== ftsW Probable peptidoglycan glycosyltransferase FtsW, Pseudomonas aeruginosa [Q9HW00] ==

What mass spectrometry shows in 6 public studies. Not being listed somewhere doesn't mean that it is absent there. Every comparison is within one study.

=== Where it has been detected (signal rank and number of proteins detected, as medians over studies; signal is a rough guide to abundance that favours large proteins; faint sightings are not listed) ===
cultured cells (Pseudomonas aeruginosa with Pseudomonas phage WCHPA-P1): no. 1800 of 3400 (1 study)
cultured cells: no. 2500 of 3900 (1 study)

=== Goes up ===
Pseudomonas aeruginosa clinical isolate LESB58 grown in cation-adjusted Mueller-Hinton broth | carbenicillin (4 h) vs untreated 4 h control | 1.8x (n=4)
Pseudomonas aeruginosa cultured in LB medium to early stationary phase | oxaborole-resistant mutant 10 vs wild type | 2.4x (n=4)
Pseudomonas aeruginosa UCBPP-PA14 cells in MOPS minimal medium | nutrient-replete growth vs 48 h nitrogen starvation | quantified only in Nutrient replete (n=4)

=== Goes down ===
Pseudomonas aeruginosa PAO1 cells | 10 µM D3 vs DMSO | 1.8x (n=4)